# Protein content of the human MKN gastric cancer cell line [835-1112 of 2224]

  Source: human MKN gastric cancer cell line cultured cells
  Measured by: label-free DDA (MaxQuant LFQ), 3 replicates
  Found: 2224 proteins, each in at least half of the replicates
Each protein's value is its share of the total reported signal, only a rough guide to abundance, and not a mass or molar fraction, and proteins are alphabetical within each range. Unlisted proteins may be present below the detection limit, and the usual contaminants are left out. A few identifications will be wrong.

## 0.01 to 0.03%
  ABRACL – Costars family protein ABRACL [Q9P1F3]
  ACIN1 – Apoptotic chromatin condensation inducer in the nucleus [Q9UKV3]
  ACO1 – Cytoplasmic aconitate hydratase [P21399]
  ACO2 – Aconitate hydratase, mitochondrial [Q99798]
  ACSL1 – Long-chain-fatty-acid--CoA ligase 1 [P33121]
  ADSS2 – Adenylosuccinate synthetase isozyme 2 [P30520]
  AGR3 – Anterior gradient protein 3 [Q8TD06]
  AK1 – Adenylate kinase isoenzyme 1 [P00568]
  ALDH1A3 – Retinaldehyde dehydrogenase 3 [P47895]
  ALDH9A1 – 4-trimethylaminobutyraldehyde dehydrogenase [P49189]
  ANP32E – Acidic leucine-rich nuclear phosphoprotein 32 family member E [Q9BTT0]
  AP2A2 – AP-2 complex subunit alpha-2 [O94973]
  ARF6 – ADP-ribosylation factor 6 [P62330]
  ARHGAP1 – Rho GTPase-activating protein 1 [Q07960]
  ASL – Argininosuccinate lyase [P04424]
  ASPH – Aspartyl/asparaginyl beta-hydroxylase [Q12797]
  ATAD3A – ATPase family AAA domain-containing protein 3A [Q9NVI7]
  ATP6V1B2 – V-type proton ATPase subunit B, brain isoform [P21281]
  ATXN2L – Ataxin-2-like protein [Q8WWM7]
  BAIAP2L1 – BAR/IMD domain-containing adapter protein 2-like 1 [Q9UHR4]
  BCAP31 – B-cell receptor-associated protein 31 [P51572]
  BCAT2 – Branched-chain-amino-acid aminotransferase, mitochondrial [O15382]
  BCLAF1 – Bcl-2-associated transcription factor 1 [Q9NYF8]
  BZW1 – eIF5-mimic protein 2 [Q7L1Q6]
  CALU – Calumenin [O43852]
  CAPN2 – Calpain-2 catalytic subunit [P17655]
  CAPZA1 – F-actin-capping protein subunit alpha-1 [P52907]
  CKAP5 – Cytoskeleton-associated protein 5 [Q14008]
  CLUH – Clustered mitochondria protein homolog [I3L2B0]
  CNBP – CCHC-type zinc finger nucleic acid binding protein [P62633]
  CNP – 2',3'-cyclic-nucleotide 3'-phosphodiesterase [P09543]
  COPE – Coatomer subunit epsilon [O14579]
  CORO1B – Coronin-1B [Q9BR76]
  CORO1C – Coronin-1C [Q9ULV4]
  CSRP1 – Cysteine and glycine-rich protein 1 [P21291]
  CTNNA2 – Catenin alpha-2 [P26232]
  CTSB – Cathepsin B [P07858]
  CTSD – Cathepsin D [P07339]
  CYB5B – Cytochrome b5 type B [O43169]
  DCTN1 – Dynactin subunit 1 [Q14203]
  DDAH1 – N(G),N(G)-dimethylarginine dimethylaminohydrolase 1 [O94760]
  DNAJA2 – DnaJ homolog subfamily A member 2 [O60884]
  EBNA1BP2 – Probable rRNA-processing protein EBP2 [Q99848]
  EDC4 – Enhancer of mRNA-decapping protein 4 [Q6P2E9]
  EDF1 – Endothelial differentiation-related factor 1 [O60869]
  EEF1A2 – Elongation factor 1-alpha 2 [Q05639]
  EFHD2 – EF-hand domain-containing protein D2 [Q96C19]
  EIF3K – Eukaryotic translation initiation factor 3 subunit K [Q9UBQ5]
  EIF4G2 – Eukaryotic translation initiation factor 4 gamma 2 [P78344]
  ELOB – Elongin-B [Q15370]
  ENO2 – Gamma-enolase [P09104]
  ENTPD5 – Nucleoside diphosphate phosphatase ENTPD5 [O75356]
  EPCAM – Epithelial cell adhesion molecule [P16422]
  FAF2 – FAS-associated factor 2 [Q96CS3]
  FAM3C – Protein FAM3C [Q92520]
  FDFT1 – Squalene synthase [P37268]
  FTSJ3 – pre-rRNA 2'-O-ribose RNA methyltransferase FTSJ3 [Q8IY81]
  GALE – UDP-glucose 4-epimerase [Q14376]
  GATD3 – Glutamine amidotransferase-like class 1 domain-containing protein 3, mitochondrial [P0DPI2]
  GBE1 – 1,4-alpha-glucan-branching enzyme [Q04446]
  GCLC – Glutamate--cysteine ligase catalytic subunit [P48506]
  GGCT – Gamma-glutamylcyclotransferase [O75223]
  GLS – Glutaminase kidney isoform, mitochondrial [O94925]
  GNAS – Guanine nucleotide-binding protein G(s) subunit alpha isoforms short [P63092]
  GNB1 – Guanine nucleotide-binding protein G(I)/G(S)/G(T) subunit beta-1 [P62873]
  GRHPR – Glyoxylate reductase/hydroxypyruvate reductase [Q9UBQ7]
  GSS – Glutathione synthetase [P48637]
  HNRNPDL – Heterogeneous nuclear ribonucleoprotein D-like [O14979]
  HNRNPH3 – Heterogeneous nuclear ribonucleoprotein H3 [P31942]
  HSDL2 – Hydroxysteroid dehydrogenase-like protein 2 [Q6YN16]
  IARS2 – Isoleucine--tRNA ligase, mitochondrial [Q9NSE4]
  IDE – Insulin-degrading enzyme [P14735]
  IDH3A – Isocitrate dehydrogenase [NAD] subunit alpha, mitochondrial [P50213]
  IDH3B – Isocitrate dehydrogenase [NAD] subunit beta, mitochondrial [O43837]
  IGF2BP1 – Insulin-like growth factor 2 mRNA-binding protein 1 [Q9NZI8]
  ITGA6 – Integrin alpha-6 [P23229]
  ITPA – Inosine triphosphate pyrophosphatase [Q9BY32]
  KPNA3 – Importin subunit alpha-4 [O00505]
  LARP1 – La-related protein 1 [Q6PKG0]
  LMAN2 – Vesicular integral-membrane protein VIP36 [Q12907]
  LPCAT1 – Lysophosphatidylcholine acyltransferase 1 [Q8NF37]
  LRBA – Lipopolysaccharide-responsive and beige-like anchor protein [P50851]
  MAP2K1 – Dual specificity mitogen-activated protein kinase kinase 1 [Q02750]
  MAT2B – Methionine adenosyltransferase 2 subunit beta [Q9NZL9]
  MCU – Calcium uniporter protein, mitochondrial [Q8NE86]
  ME1 – NADP-dependent malic enzyme [P48163]
  MGST3 – Glutathione S-transferase 3, mitochondrial [O14880]
  MRPL12/SLC25A10 – Large ribosomal subunit protein bL12m [P52815]
  MYG1 – MYG1 exonuclease [Q9HB07]
  NAP1L4 – Nucleosome assembly protein 1-like 4 [Q99733]
  NAT10 – RNA cytidine acetyltransferase [Q9H0A0]
  NCEH1 – Neutral cholesterol ester hydrolase 1 [Q6PIU2]
  NDUFS1 – NADH-ubiquinone oxidoreductase 75 kDa subunit, mitochondrial [P28331]
  NIT2 – Omega-amidase NIT2 [Q9NQR4]
  NMT1 – Glycylpeptide N-tetradecanoyltransferase 1 [P30419]
  NPM3 – Nucleoplasmin-3 [O75607]
  NT5C3A – Cytosolic 5'-nucleotidase 3A [Q9H0P0]
  NT5E – 5'-nucleotidase [P21589]
  NUDT5 – ADP-sugar pyrophosphatase [Q9UKK9]
  NUP155 – Nuclear pore complex protein Nup155 [O75694]
  NUP205 – Nuclear pore complex protein Nup205 [Q92621]
  OTUB1 – Ubiquitin thioesterase OTUB1 [Q96FW1]
  PABPN1/BCL2L2 – Polyadenylate-binding protein 2 [Q86U42]
  PAFAH1B1 – Platelet-activating factor acetylhydrolase IB subunit beta [P43034]
  PAK1 – Serine/threonine-protein kinase PAK 1 [Q13153]
  PDCD6 – Programmed cell death protein 6 [O75340]
  PDLIM5 – PDZ and LIM domain protein 5 [Q96HC4]
  PGM2 – Phosphopentomutase [Q96G03]
  PITRM1 – Presequence protease, mitochondrial [Q5JRX3]
  PNPO – Pyridoxine-5'-phosphate oxidase [Q9NVS9]
  PON2 – Serum paraoxonase/arylesterase 2 [Q15165]
  POR – NADPH--cytochrome P450 reductase [P16435]
  PPID – Peptidyl-prolyl cis-trans isomerase D [Q08752]
  PPIL1 – Peptidyl-prolyl cis-trans isomerase-like 1 [Q9Y3C6]
  PPME1 – Protein phosphatase methylesterase 1 [Q9Y570]
  PPP1CB – Serine/threonine-protein phosphatase PP1-beta catalytic subunit [P62140]
  PSMB5 – Proteasome subunit beta type-5 [P28074]
  PSMB6 – Proteasome subunit beta type-6 [P28072]
  PSMD10 – 26S proteasome non-ATPase regulatory subunit 10 [O75832]
  PSMD13 – 26S proteasome non-ATPase regulatory subunit 13 [Q9UNM6]
  PSMD4 – 26S proteasome non-ATPase regulatory subunit 4 [P55036]
  PTRH2 – Peptidyl-tRNA hydrolase 2, mitochondrial [Q9Y3E5]
  RAB10 – Ras-related protein Rab-10 [P61026]
  RAB2A – Ras-related protein Rab-2A [P61019]
  RANBP2 – E3 SUMO-protein ligase RanBP2 [P49792]
  RAVER1 – Ribonucleoprotein PTB-binding 1 [Q8IY67]
  RBM25 – RNA-binding protein 25 [P49756]
  RBM3 – RNA-binding protein 3 [P98179]
  RBM8A – RNA-binding protein 8A [Q9Y5S9]
  RNH1 – Ribonuclease inhibitor [P13489]
  RPL26/RPL26L1 – Large ribosomal subunit protein uL24 [P61254]
  SAE1 – SUMO-activating enzyme subunit 1 [Q9UBE0]
  SAR1A – Small COPII coat GTPase SAR1A [Q9NR31]
  SEC13 – Protein SEC13 homolog [P55735]
  SEC22B – Vesicle-trafficking protein SEC22b [O75396]
  SEC31A – Protein transport protein Sec31A [O94979]
  SETD3 – Actin-histidine N-methyltransferase [Q86TU7]
  SF1 – Splicing factor 1 [Q15637]
  SF3A3 – Splicing factor 3A subunit 3 [Q12874]
  SLC12A2 – Solute carrier family 12 member 2 [P55011]
  SLC1A5 – Neutral amino acid transporter B(0) [Q15758]
  SLK – STE20-like serine/threonine-protein kinase [Q9H2G2]
  SNRNP40 – U5 small nuclear ribonucleoprotein 40 kDa protein [Q96DI7]
  SNRNP70 – U1 small nuclear ribonucleoprotein 70 kDa [P08621]
  SQSTM1 – Sequestosome-1 [Q13501]
  SRP14 – Signal recognition particle 14 kDa protein [P37108]
  SRP68 – Signal recognition particle subunit SRP68 [Q9UHB9]
  SRP9 – Signal recognition particle 9 kDa protein [P49458]
  SRRM2 – Serine/arginine repetitive matrix protein 2 [Q9UQ35]
  SRRT – Serrate RNA effector molecule homolog [Q9BXP5]
  SUCLG1 – Succinate--CoA ligase [ADP/GDP-forming] subunit alpha, mitochondrial [P53597]
  SUGT1 – Protein SGT1 homolog [Q9Y2Z0]
  SURF4 – Surfeit locus protein 4 [O15260]
  TBL1XR1 – F-box-like/WD repeat-containing protein TBL1XR1 [Q9BZK7]
  TCEA1 – Transcription elongation factor A protein 1 [P23193]
  TCERG1 – Transcription elongation regulator 1 [O14776]
  THRAP3 – Thyroid hormone receptor-associated protein 3 [Q9Y2W1]
  TM9SF2 – Transmembrane 9 superfamily member 2 [Q99805]
  TMT1A – Thiol S-methyltransferase TMT1A [Q9H8H3]
  TRA2B – Transformer-2 protein homolog beta [P62995]
  TUBB2A/TUBB2B – Tubulin beta-2A chain [Q13885]
  TXNDC12 – Thioredoxin domain-containing protein 12 [O95881]
  U2AF1/U2AF1L4 – Splicing factor U2AF 35 kDa subunit [Q01081]
  UBA3 – NEDD8-activating enzyme E1 catalytic subunit [Q8TBC4]
  UQCRFS1/UQCRFS1P1 – Cytochrome b-c1 complex subunit Rieske, mitochondrial [P47985]
  VASP – Vasodilator-stimulated phosphoprotein [P50552]
  VPS26A – Vacuolar protein sorting-associated protein 26A [O75436]
  XRN2 – 5'-3' exoribonuclease 2 [Q9H0D6]
  YBX3 – Y-box-binding protein 3 [P16989]
  ZNF207 – BUB3-interacting and GLEBS motif-containing protein ZNF207 [O43670]

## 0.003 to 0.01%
  ABHD10 – Palmitoyl-protein thioesterase ABHD10, mitochondrial [Q9NUJ1]
  ACOT13 – Acyl-coenzyme A thioesterase 13 [Q9NPJ3]
  AIP – AH receptor-interacting protein [O00170]
  ALDH1B1 – Aldehyde dehydrogenase X, mitochondrial [P30837]
  AP1G1 – AP-1 complex subunit gamma-1 [O43747]
  ARF4 – ADP-ribosylation factor 4 [P18085]
  ATL3 – Atlastin-3 [Q6DD88]
  CARS1 – Cysteine--tRNA ligase, cytoplasmic [P49589]
  CBS – Cystathionine beta-synthase [P35520]
  CDKN2AIP – CDKN2A-interacting protein [Q9NXV6]
  CHLSN – Protein cholesin [Q9BRJ6]
  CLNS1A – Methylosome subunit pICln [P54105]
  CNOT1 – CCR4-NOT transcription complex subunit 1 [A5YKK6]
  DBN1 – Drebrin [Q16643]
  DDX19A/DDX19B – ATP-dependent RNA helicase DDX19A [Q9NUU7]
  DDX42 – ATP-dependent RNA helicase DDX42 [Q86XP3]
  DIS3 – Exosome complex exonuclease RRP44 [Q9Y2L1]
  DLAT – Dihydrolipoyllysine-residue acetyltransferase component of pyruvate dehydrogenase complex, mitochondrial [P10515]
  DLST – Dihydrolipoyllysine-residue succinyltransferase component of 2-oxoglutarate dehydrogenase complex, mitochondrial [P36957]
  DNPEP – Aspartyl aminopeptidase [Q9ULA0]
  DYNC1I2 – Cytoplasmic dynein 1 intermediate chain 2 [Q13409]
  ESYT2 – Extended synaptotagmin-2 [A0FGR8]
  ETHE1 – Persulfide dioxygenase ETHE1, mitochondrial [O95571]
  FAM120A – Constitutive coactivator of PPAR-gamma-like protein 1 [Q9NZB2]
  FAM98B – Protein FAM98B [Q52LJ0]
  GDI1 – Rab GDP dissociation inhibitor alpha [P31150]
  GNPNAT1 – Glucosamine 6-phosphate N-acetyltransferase [Q96EK6]
  GRPEL1 – GrpE protein homolog 1, mitochondrial [Q9HAV7]
  GSN – Gelsolin [P06396]
  GTF2F2 – General transcription factor IIF subunit 2 [P13984]
  HAT1 – Histone acetyltransferase type B catalytic subunit [O14929]
  HCFC1 – Host cell factor 1 [P51610]
  HIBADH – 3-hydroxyisobutyrate dehydrogenase, mitochondrial [P31937]
  HP1BP3 – Heterochromatin protein 1-binding protein 3 [Q5SSJ5]
  HSPBP1 – Hsp70-binding protein 1 [Q9NZL4]
  IDH3G – Isocitrate dehydrogenase [NAD] subunit gamma, mitochondrial [P51553]
  IGF2BP2 – Insulin-like growth factor 2 mRNA-binding protein 2 [Q9Y6M1]
  IPO11 – Importin-11 [Q9UI26]
  IPO9 – Importin-9 [Q96P70]
  ISOC1 – Isochorismatase domain-containing protein 1 [Q96CN7]
  LMO7 – LIM domain only protein 7 [Q8WWI1]
  MARCKS – Myristoylated alanine-rich C-kinase substrate [P29966]
  MCTS1 – Malignant T-cell-amplified sequence 1 [Q9ULC4]
  ME2 – NAD-dependent malic enzyme, mitochondrial [P23368]
  MESD – LRP chaperone MESD [Q14696]
  MKI67 – Proliferation marker protein Ki-67 [P46013]
  MLEC – Malectin [Q14165]
  MTA2 – Metastasis-associated protein MTA2 [O94776]
  MYDGF – Myeloid-derived growth factor [Q969H8]
  NAE1 – NEDD8-activating enzyme E1 regulatory subunit [Q13564]
  NAPA – Alpha-soluble NSF attachment protein [P54920]
  NAXE – NAD(P)H-hydrate epimerase [Q8NCW5]
  NDUFA9 – NADH dehydrogenase [ubiquinone] 1 alpha subcomplex subunit 9, mitochondrial [Q16795]
  NIFK – MKI67 FHA domain-interacting nucleolar phosphoprotein [Q9BYG3]
  NIPSNAP2 – Protein NipSnap homolog 2 [O75323]
  NNT – NAD(P) transhydrogenase, mitochondrial [Q13423]
  NSF – Vesicle-fusing ATPase [P46459]
  NSFL1C – NSFL1 cofactor p47 [Q9UNZ2]
  OAT – Ornithine aminotransferase, mitochondrial [P04181]
  OSBP – Oxysterol-binding protein 1 [P22059]
  PCK2 – Phosphoenolpyruvate carboxykinase [GTP], mitochondrial [Q16822]
  PCMT1 – Protein-L-isoaspartate(D-aspartate) O-methyltransferase [P22061]
  PDCD5 – Programmed cell death protein 5 [O14737]
  PES1 – Pescadillo homolog [O00541]
  PHPT1 – 14 kDa phosphohistidine phosphatase [Q9NRX4]
  PIN1 – Peptidyl-prolyl cis-trans isomerase NIMA-interacting 1 [Q13526]
  PLOD1 – Procollagen-lysine,2-oxoglutarate 5-dioxygenase 1 [Q02809]
  PPP2R2A/PPP2R2D – Serine/threonine-protein phosphatase 2A 55 kDa regulatory subunit B alpha isoform [P63151]
  PPP5C – Serine/threonine-protein phosphatase 5 [P53041]
  PRKAR2A – cAMP-dependent protein kinase type II-alpha regulatory subunit [P13861]
  PSMB8 – Proteasome subunit beta type-8 [P28062]
  PSPC1 – Paraspeckle component 1 [Q8WXF1]
  PTCD1 – Pentatricopeptide repeat-containing protein 1, mitochondrial [O75127]
  RAB21 – Ras-related protein Rab-21 [Q9UL25]
  RALA – Ras-related protein Ral-A [P11233]
  RBM47 – RNA-binding protein 47 [A0AV96]
  RECQL – ATP-dependent DNA helicase Q1 [P46063]
  RER1 – Protein RER1 [O15258]
  RPRD1B – Regulation of nuclear pre-mRNA domain-containing protein 1B [Q9NQG5]
  RPS6KA1 – Ribosomal protein S6 kinase alpha-1 [Q15418]
  SEC23A – Protein transport protein Sec23A [Q15436]
  SEC23B – Protein transport protein Sec23B [Q15437]
  SEPTIN8 – Septin-8 [Q92599]
  SF3A2 – Splicing factor 3A subunit 2 [Q15428]
  SH3BGRL3 – SH3 domain-binding glutamic acid-rich-like protein 3 [Q9H299]
  SMC3 – Structural maintenance of chromosomes protein 3 [Q9UQE7]
  SMS – Spermine synthase [P52788]
  SPCS1 – Signal peptidase complex subunit 1 [Q9Y6A9]
  SRI – Sorcin [P30626]
  SRPK1 – SRSF protein kinase 1 [Q96SB4]
  STAU1 – Double-stranded RNA-binding protein Staufen homolog 1 [O95793]
  STK24 – Serine/threonine-protein kinase 24 [Q9Y6E0]
  TARDBP – TAR DNA-binding protein 43 [Q13148]
  TBCB – Tubulin-folding cofactor B [Q99426]
  TMEM205 – Transmembrane protein 205 [Q6UW68]
  TMX1 – Thioredoxin-related transmembrane protein 1 [Q9H3N1]
  TNS3 – Tensin-3 [Q68CZ2]
  TPD52 – Tumor protein D52 [P55327]
  TRMT10C – tRNA methyltransferase 10 homolog C [Q7L0Y3]
  TSFM – Elongation factor Ts, mitochondrial [P43897]
  TSN – Translin [Q15631]
  TUBB3 – Tubulin beta-3 chain [Q13509]
  TXNDC17 – Thioredoxin domain-containing protein 17 [Q9BRA2]
  U2SURP – U2 snRNP-associated SURP motif-containing protein [O15042]
  USP39 – Ubiquitin carboxyl-terminal hydrolase 39 [Q53GS9]
  VAMP3/VAMP2 – Vesicle-associated membrane protein 3 [Q15836]
  VTA1 – Vacuolar protein sorting-associated protein VTA1 homolog [Q9NP79]
  XPNPEP1 – Xaa-Pro aminopeptidase 1 [Q9NQW7]